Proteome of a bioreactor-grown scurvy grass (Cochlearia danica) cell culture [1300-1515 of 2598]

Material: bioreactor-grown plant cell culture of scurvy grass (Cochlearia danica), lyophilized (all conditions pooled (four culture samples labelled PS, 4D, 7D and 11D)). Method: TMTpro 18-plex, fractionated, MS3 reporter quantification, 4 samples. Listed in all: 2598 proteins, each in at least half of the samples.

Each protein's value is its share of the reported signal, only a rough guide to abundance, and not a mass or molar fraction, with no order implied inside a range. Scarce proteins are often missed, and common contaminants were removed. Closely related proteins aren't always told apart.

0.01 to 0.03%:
* AATP1 – ADP,ATP carrier protein 1, chloroplastic [Q39002]
* AATP2 – ADP,ATP carrier protein 2, chloroplastic [P92935]
* ABCB1 – ABC transporter B family member 1 [Q9ZR72]
* ACBP2 – Acyl-CoA-binding domain-containing protein 2 [Q9STP8]
* ACX4 – Acyl-coenzyme A oxidase 4, peroxisomal [Q96329]
* AHA1 – ATPase 1, plasma membrane-type [P20649]
* AHASS2 – Acetolactate synthase small subunit 2, chloroplastic [Q9FFF4]
* AKR2B – Ankyrin repeat domain-containing protein 2B [Q29Q26]
* ALDH10A8 – Aminoaldehyde dehydrogenase ALDH10A8, chloroplastic [Q9S795]
* AP4M – AP-4 complex subunit mu [Q9SB50]
* APC2 – Calcium-dependent mitochondrial ATP-magnesium/phosphate carrier protein 2 [Q9FI43]
* APUM5 – Pumilio homolog 5 [Q9LJX4]
* APY2 – Apyrase 2 [Q9SPM5]
* ASNAP1 – Alpha-soluble NSF attachment protein 1 [Q9LXZ5]
* At1g16350 – Inosine-5'-monophosphate dehydrogenase 2 [Q9SA34]
* At1g29470 – Probable methyltransferase PMT24 [Q6NPR7]
* At1g53440 – Probable LRR receptor-like serine/threonine-protein kinase At1g53440 [C0LGG9]
* At1g60730 – Probable aldo-keto reductase 5 [Q9ASZ9]
* At1g62640 – Beta-ketoacyl-[acyl-carrier-protein] synthase III, chloroplastic [P49243]
* At1g73230 – Nascent polypeptide-associated complex subunit beta [Q9CAT7]
* At1g77060 – Carboxyvinyl-carboxyphosphonate phosphorylmutase, chloroplastic [O49290]
* At1g80270 – Pentatricopeptide repeat-containing protein At1g80270, mitochondrial [Q9C977]
* At2g18193 – AAA-ATPase At2g18193 [Q8GW96]
* At2g21390 – Coatomer subunit alpha-2 [Q9SJT9]
* At2g35920 – DExH-box ATP-dependent RNA helicase DExH1 [F4ILR7]
* At3g13160 – Small ribosomal subunit protein mS79 (rPPR3b) [Q9LK57]
* At3g55800 – Sedoheptulose-1,7-bisphosphatase, chloroplastic [P46283]
* At3g56120 – tRNA (guanine(37)-N(1))-methyltransferase 1 [Q93YU6]
* At4g03120 – U1 small nuclear ribonucleoprotein C [Q56XE4]
* At4g09670 – Uncharacterized oxidoreductase At4g09670 [Q9SZ83]
* At4g18030 – Probable methyltransferase PMT14 [Q94EJ6]
* At5g03900 – Uncharacterized protein At5g03900, chloroplastic [Q8GW20]
* At5g11770 – NADH dehydrogenase [ubiquinone] iron-sulfur protein 7, mitochondrial [Q42577]
* At5g16590 – Probable inactive receptor kinase At5g16590 [Q9FMD7]
* At5g17010 – D-xylose-proton symporter-like 2 [Q6AWX0]
* At5g64460 – Phosphoglycerate mutase-like protein 1 [Q9FGF0]
* ATG16 – Autophagy-related protein 16 [Q6NNP0]
* ATJ15 – Chaperone protein dnaJ 15 [Q9ZSY2]
* ATPD – ATP synthase subunit delta, chloroplastic [Q9SSS9]
* AXS2 – UDP-D-apiose/UDP-D-xylose synthase 2 [Q9SGE0]
* BCDH BETA1 – 2-oxoisovalerate dehydrogenase subunit beta 1, mitochondrial [Q9SAV3]
* BGAL6 – Beta-galactosidase 6 [Q9FFN4]
* BOB2 – Protein BOBBER 2 [Q9STN7]
* BON1 – Protein BONZAI 1 [Q941L3]
* CAD5 – Cinnamyl alcohol dehydrogenase 5 [O49482]
* CARK1 – Receptor-like cytoplasmic kinase 1 [Q9LUT0]
* CAT1 – Catalase-1 [Q96528]
* CB5-A – Cytochrome b5 isoform A [Q9FDW8]
* CBP60C – Calmodulin-binding protein 60 C [C0SV51]
* CBSDUFCH2 – DUF21 domain-containing protein At1g55930, chloroplastic [Q84R21]
* CDC48D – Cell division control protein 48 homolog D [Q9SCN8]
* CEL5 – Endoglucanase 3 [Q2V4L8]
* CHMP1B – ESCRT-related protein CHMP1B [Q9SSM4]
* CINV2 – Alkaline/neutral invertase CINV2 [Q67XD9]
* CLPC2 – Chaperone protein ClpC2, chloroplastic [Q9SXJ7]
* CLPP5 – ATP-dependent Clp protease proteolytic subunit 5, chloroplastic [Q9S834]
* COG2 – Conserved oligomeric Golgi complex subunit 2 [F4JRR1]
* COG5 – Conserved oligomeric Golgi complex subunit 5 [Q9C9V9]
* COX6B-1 – Cytochrome c oxidase subunit 6b-1 [Q9S7L9]
* CPEFG – Elongation factor G, chloroplastic [Q9SI75]
* CPK21 – Calcium-dependent protein kinase 21 [Q9ZSA2]
* CPK28 – Calcium-dependent protein kinase 28 [Q9FKW4]
* CPSF160 – Cleavage and polyadenylation specificity factor subunit 1 [Q9FGR0]
* CPSF30 – 30-kDa cleavage and polyadenylation specificity factor 30 [A9LNK9]
* CWINV1 – Beta-fructofuranosidase, insoluble isoenzyme CWINV1 [Q43866]
* CWINV6 – Beta-fructofuranosidase, insoluble isoenzyme CWINV6 [Q8W4S6]
* CYFBP – Fructose-1,6-bisphosphatase, cytosolic [Q9MA79]
* CYP18-2 – Peptidyl-prolyl cis-trans isomerase CYP18-2 [Q9SIH1]
* CYP63 – Peptidyl-prolyl cis-trans isomerase CYP63 [Q9LY75]
* CYP71B7 – Cytochrome P450 71B7 [Q96514]
* DCL4 – Dicer-like protein 4 [P84634]
* DEGP14 – Putative protease Do-like 14 [Q3E6S8]
* DR1 – Protein Dr1 homolog [P49592]
* DRP1E – Phragmoplastin DRP1E [Q9FNX5]
* EHD2 – EH domain-containing protein 2 [B3LF48]
* EIF(ISO)4E – Eukaryotic translation initiation factor isoform 4E [O04663]
* EIF2B – Eukaryotic translation initiation factor 2 subunit beta [Q41969]
* EIF4E1 – Eukaryotic translation initiation factor 4E-1 [O23252]
* EREL1 – PX domain-containing protein EREL1 [F4JTJ2]
* FKBP15-1 – Peptidyl-prolyl cis-trans isomerase FKBP15-1 [Q38935]
* FKGP – Bifunctional fucokinase/GDP-fucose pyrophosphorylase [Q9LNJ9]
* FLA8 – Fasciclin-like arabinogalactan protein 8 [O22126]
* FLK – Flowering locus K homology domain [Q9SR13]
* FTSZ2-1 – Cell division protein FtsZ homolog 2-1, chloroplastic [O82533]
* FYPP3 – Phytochrome-associated serine/threonine-protein phosphatase 3 [Q9LHE7]
* G6PD2 – Glucose-6-phosphate 1-dehydrogenase 2, chloroplastic [Q9FY99]
* GAMMACA2 – Gamma carbonic anhydrase 2, mitochondrial [Q9C6B3]
* GAPC – Glyceraldehyde-3-phosphate dehydrogenase, cytosolic [P04796] from Sinapis alba
* GDCST – Aminomethyltransferase, mitochondrial [O65396]
* GET3A – ATPase GET3A [Q949M9]
* GH3.5 – Indole-3-acetic acid-amido synthetase GH3.5 [O81829]
* GLP4 – Germin-like protein subfamily 2 member 1 [P94014]
* GLY I – Lactoylglutathione lyase [O04885] from Brassica juncea
* GR1 – Glutathione reductase, cytosolic [O04955] from Brassica rapa
* GRF3 – 14-3-3-like protein GF14 psi [P42644]
* GRF9 – 14-3-3-like protein GF14 mu [Q96299]
* GSH1 – Glutamate--cysteine ligase, chloroplastic [P46309]
* GSH2 – Glutathione synthetase, chloroplastic [P46416]
* GSTL3 – Glutathione S-transferase L3 [Q9LZ06]
* HEXO1 – Beta-hexosaminidase 1 [A7WM73]
* HISN4 – Imidazole glycerol phosphate synthase hisHF, chloroplastic [Q9SZ30]
* HSBP – Heat shock factor-binding protein [Q8GW48]
* HSP70-16 – Heat shock 70 kDa protein 16 [Q9SAB1]
* IDH4 – Putative isocitrate dehydrogenase [NAD] subunit-like 4 [Q9LQK9]
* INVA – Alkaline/neutral invertase A, mitochondrial [Q9FXA8]
* IRE3 – Probable serine/threonine protein kinase IRE3 [F4HYG2]
* IWS1 – Protein IWS1 homolog 1 [F4ICK8]
* KCS20 – 3-ketoacyl-CoA synthase 20 [Q9FG87]
* KDSA1 – 2-dehydro-3-deoxyphosphooctonate aldolase 1 [Q9AV97]
* KIN14A – Kinesin-like protein KIN-14A [Q9LX99]
* KIN5C – Kinesin-like protein KIN-5C [P82266]
* KOR – Endoglucanase 25 [Q38890]
* LACS9 – Long chain acyl-CoA synthetase 9, chloroplastic [Q9CAP8]
* LAP1 – Leucine aminopeptidase 1 [P30184]
* LIG1 – DNA ligase 1 [Q42572]
* LPCAT1 – Lysophospholipid acyltransferase 1 [F4IDU4]
* MAP70.3 – Microtubule-associated protein 70-3 [Q9ZUA3]
* MEFG2 – Elongation factor G-2, mitochondrial [F4IW10]
* MOB1B – MOB kinase activator-like 1B [Q8GYX0]
* MOS14 – Transportin MOS14 [Q8GUL2]
* MOS4 – Pre-mRNA-splicing factor SPF27 homolog [Q949S9]
* MRE11 – Double-strand break repair protein MRE11 [Q9XGM2]
* MSBP1 – Membrane steroid-binding protein 1 [Q9XFM6]
* MTR4 – DExH-box ATP-dependent RNA helicase DExH9 [Q9XIF2]
* NADP-ME4 – NADP-dependent malic enzyme 4, chloroplastic [Q9CA83]
* NDPK2 – Nucleoside diphosphate kinase II, chloroplastic [O64903]
* NOC3 – Nucleolar complex-associated protein 3 [F4IDJ0]
* NOC4 – Protein NUCLEOLAR COMPLEX ASSOCIATED 4 [F4IMH3]
* NPSN13 – Novel plant SNARE 13 [Q9LRP1]
* NSUN5 – 25S rRNA (cytosine-C(5))-methyltransferase NSUN5 [Q8GYE8]
* NUDT16 – Nudix hydrolase 16, mitochondrial [Q9LHK1]
* OPR2 – 12-oxophytodienoate reductase 2 [Q8GYB8]
* OST3B – Probable dolichyl-diphosphooligosaccharide--protein glycosyltransferase subunit 3B [Q9SYB5]
* OVA4 – Tryptophan--tRNA ligase, chloroplastic/mitochondrial [Q8RXE9]
* P2 – NADP-dependent alkenal double bond reductase P2 [Q39173]
* PBG1 – Proteasome subunit beta type-4 [Q7DLR9]
* PCFS4 – Polyadenylation and cleavage factor homolog 4 [Q0WPF2]
* PCMP-H66 – Pentatricopeptide repeat-containing protein At2g15690, mitochondrial [Q9ZQE5]
* PDC4 – Pyruvate decarboxylase 4 [Q9M040]
* PDPK2 – 3-phosphoinositide-dependent protein kinase 2 [Q4V3C8]
* PER32 – Peroxidase 32 [Q9LHB9]
* PER49 – Peroxidase 49 [O23237]
* PERK1 – Proline-rich receptor-like protein kinase PERK1 [Q9LV48]
* PETs – Polyprotein of EF-Ts, chloroplastic [Q9SZD6]
* PHF1 – SEC12-like protein 1 [Q8GYE0]
* PHS2 – Alpha-glucan phosphorylase 2, cytosolic [Q9SD76]
* PILS6 – Protein PIN-LIKES 6 [Q9LZN2]
* PK – Pyridoxal kinase [Q8W1X2]
* PLC2 – Phosphoinositide phospholipase C 2 [Q39033]
* PLDGAMMA1 – Phospholipase D gamma 1 [Q9T053]
* PME18 – Pectinesterase/pectinesterase inhibitor 18 [Q1JPL7]
* PPOX1 – Pyridoxine/pyridoxamine 5'-phosphate oxidase 1, chloroplastic [Q9LTX3]
* PRL1 – Protein pleiotropic regulatory locus 1 [Q42384]
* PRP19A – Pre-mRNA-processing factor 19 homolog 1 [Q94BR4]
* PRS3 – Ribose-phosphate pyrophosphokinase 3, chloroplastic [Q93Z66]
* RABE1C – Ras-related protein RABE1c [P28186]
* RABF2A – Ras-related protein RABF2a [P31582]
* RAD50 – DNA repair protein RAD50 [Q9SL02]
* RANBP1A – Ran-binding protein 1 homolog a [Q9LMK7]
* REIL2 – Cytoplasmic 60S subunit biogenesis factor REI1 homolog 2 [Q9ZQ18]
* RH24 – DEAD-box ATP-dependent RNA helicase 24 [O22907]
* RID1 – Pre-mRNA-splicing factor ATP-dependent RNA helicase DEAH10 [F4IE66]
* RPL10C – Large ribosomal subunit protein uL16x [Q93W22]
* RPL11 – Large ribosomal subunit protein uL11c [Q9MAP3]
* RPL13AB – Large ribosomal subunit protein uL13y [Q9LRX8]
* RPL17B – Large ribosomal subunit protein uL22y [P51413]
* RPL28A – Large ribosomal subunit protein eL28z [O82204]
* RPL28C – Large ribosomal subunit protein eL28y [Q9M0E2]
* RPL32A – Large ribosomal subunit protein eL32z [P49211]
* RPL32B – Large ribosomal subunit protein eL32y [Q9FHG2]
* RPL4D – Large ribosomal subunit protein uL4y [P49691]
* RPS15A – Small ribosomal subunit protein uS19u [Q08112]
* RPS15AA – Small ribosomal subunit protein uS8z/uS8w [P42798]
* RPS27AC – Ubiquitin-ribosomal protein eS31x fusion protein [P59233]
* RPS6A – Small ribosomal subunit protein eS6z [O48549]
* RPS7C – Small ribosomal subunit protein eS7x [Q8LD03]
* RRA3 – Arabinosyltransferase RRA3 [Q9LN62]
* RS2Z32 – Serine/arginine-rich splicing factor RS2Z32 [Q9FYB7]
* S-ACP-DES3 – Stearoyl-[acyl-carrier-protein] 9-desaturase 3, chloroplastic [Q9LF05]
* SAC9 – Probable phosphoinositide phosphatase SAC9 [Q7XZU0]
* SAL1 – 3'(2'),5'-bisphosphate nucleotidase 1 [Q42546]
* SCC3 – Sister-chromatid cohesion protein 3 [O82265]
* SLY1 – SEC1 family transport protein SLY1 [Q9SL48]
* SMC5 – Structural maintenance of chromosomes protein 5 [Q9LFS8]
* SMD1B – Small nuclear ribonucleoprotein SmD1b [Q9SY09]
* SPK1 – Guanine nucleotide exchange factor SPIKE 1 [Q8SAB7]
* SPS3 – Solanesyl diphosphate synthase 3, chloroplastic/mitochondrial [Q5HZ00]
* SR30 – Serine/arginine-rich splicing factor SR30 [Q9XFR5]
* SR34B – Serine/arginine-rich splicing factor SR34B [F4JHI7]
* SRL1 – Pre-mRNA splicing factor SR-like 1 [Q8RWB1]
* SWI3C – SWI/SNF complex subunit SWI3C [Q9XI07]
* TIF3C1 – Eukaryotic translation initiation factor 3 subunit C [O49160]
* TMN8 – Transmembrane 9 superfamily member 8 [F4KIB2]
* TOC120 – Translocase of chloroplast 120, chloroplastic [Q9LUS2]
* TOC159 – Translocase of chloroplast 159, chloroplastic [O81283]
* TOP6A – DNA topoisomerase 6 subunit A [Q9LZ03]
* TSB2 – Tryptophan synthase beta chain 2, chloroplastic [P25269]
* TTM2 – Inorganic pyrophosphatase TTM2 [Q9C664]
* TWN2 – Valine--tRNA ligase, mitochondrial 1 [P93736]
* UGD4 – UDP-glucose 6-dehydrogenase 4 [Q9FM01]
* UGE4 – UDP-glucose 4-epimerase 4 [Q9C7W7]
* UGT73B4 – UDP-glycosyltransferase 73B4 [Q7Y232]
* UGT74B1 – UDP-glycosyltransferase 74B1 [O48676]
* UGT74F1 – Flavonol 7-O-beta-glucosyltransferase UGT74F1 [O22820]
* URH2 – Probable uridine nucleosidase 2 [Q8LAC4]
* UXS4 – UDP-glucuronic acid decarboxylase 4 [Q8S8T4]
* VAC14 – Protein VAC14 homolog [Q9ZU97]
* VIP2 – Inositol hexakisphosphate and diphosphoinositol-pentakisphosphate kinase VIP2 [Q84WW3]
* VIPP1 – Membrane-associated protein VIPP1, chloroplastic [O80796]
* VPS11 – Vacuolar protein-sorting-associated protein 11 homolog [Q9SJ40]
* VPS18 – Vacuolar sorting protein 18 [F4IDS7]
* VPS2.2 – Vacuolar protein sorting-associated protein 2 homolog 2 [Q0WTY4]
* VPS20.1 – Vacuolar protein sorting-associated protein 20 homolog 1 [Q8GXN6]
* WEB1 – Protein WEAK CHLOROPLAST MOVEMENT UNDER BLUE LIGHT 1 [O48724]
* XCT – Protein XAP5 CIRCADIAN TIMEKEEPER [Q8H110]
* XXT2 – Xyloglucan 6-xylosyltransferase 2 [O22775]